# Caenorhabditis elegans C39D10.8 (DUF4440 domain-containing protein)

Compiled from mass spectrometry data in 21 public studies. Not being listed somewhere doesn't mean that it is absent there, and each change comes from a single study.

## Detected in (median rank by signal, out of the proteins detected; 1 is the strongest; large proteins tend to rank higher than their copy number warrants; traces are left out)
whole animal | #1200 of 4300 (5 studies, 55 to 2300)
larva | #1200 of 3300 (1 study)
whole organism | #1700 of 4500 (5 studies, 1200 to 2100)
whole body | #1900 of 5100 (4 studies, 1900 to 2900)
dauer larva | #1600 of 3100 (1 study)
young adult | #2100 of 5200 (2 studies, 2000 to 2200)

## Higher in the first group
daf-2(e1370) vs wild type, both at day 15 of adulthood — whole adult C. elegans worms — quantified only in daf-2 day 15 (n=4)

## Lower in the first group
adult day 5 vs adult day 1 — single whole adult Caenorhabditis elegans worms — 1.7x (n=11)
UV-B (60 mJ/cm2, 6 h) vs mock treatment — whole L1 larvae of Caenorhabditis elegans (wild type N2) — 1.9x (n=5)
UV-B (60 mJ/cm2, 6 h) vs mock treatment — whole L1 larvae of Caenorhabditis elegans lin-52(n771) mutants — 1.7x (n=5)
day 6 vs day 0, wild type — insoluble protein aggregates from Caenorhabditis elegans — 2.2x (n=3)
ufd-3 mutant vs wild type — whole Caenorhabditis elegans worms — 1.6x (n=3)
day 5 vs day 1 of adulthood, wild type — whole adult C. elegans worms — 3.5x (n=4)
day 15 vs day 1 of adulthood, wild type — whole adult C. elegans worms — quantified only in WT day 1 (n=4)
ncl-1 RNAi vs control RNAi at adult day 2 — whole adult Caenorhabditis elegans worms fed E. coli HT115 — 1.9x (n=5)
adult day 12 vs adult day 2, both control RNAi — whole adult Caenorhabditis elegans worms fed E. coli HT115 — 4.1x (n=5)

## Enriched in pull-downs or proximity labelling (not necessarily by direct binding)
TurboID::NPP-14 pull-down vs TurboID::PIE-1 3'UTR control — TurboID proximity-labelling pull-downs from adult Caenorhabditis elegans — 6.4x (n=3)